Large ribosomal subunit protein uL2 (rplB), Pseudomonas putida

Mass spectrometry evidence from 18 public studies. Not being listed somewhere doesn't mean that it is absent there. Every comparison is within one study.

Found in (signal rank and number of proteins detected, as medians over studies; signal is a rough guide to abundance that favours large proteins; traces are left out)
cultured cells	#30 of 2000 (17 studies, middle half 22 to 43)

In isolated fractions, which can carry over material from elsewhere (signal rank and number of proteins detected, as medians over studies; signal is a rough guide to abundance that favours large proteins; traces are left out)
cultured cells, membranes	#44 of 2400 (1 study)

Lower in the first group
Pseudomonas putida KT2440 wild-type strain cultures; acetate vs glucose as carbon source: 1.6x (n=3)
Pseudomonas putida KT2440 isoprenol-producing CRISPRi strains; CRISPRi of PP_0812, PP_0815 vs control strain: 1.5x (n=3)
Pseudomonas putida KT2440 isoprenol-producing CRISPRi strains; CRISPRi of PP_0813, PP_0815, PP_1317 vs control strain: 1.7x (n=3)
Pseudomonas putida KT2440 CRISPRi strains engineered for isoprenol production; CRISPRi PP_0813+PP_0814+PP_0815 vs control strain: 2x (n=3)
Pseudomonas putida KT2440 CRISPRi strains engineered for isoprenol production; CRISPRi PP_0814+PP_0815+PP_1506 vs control strain: 1.5x (n=3)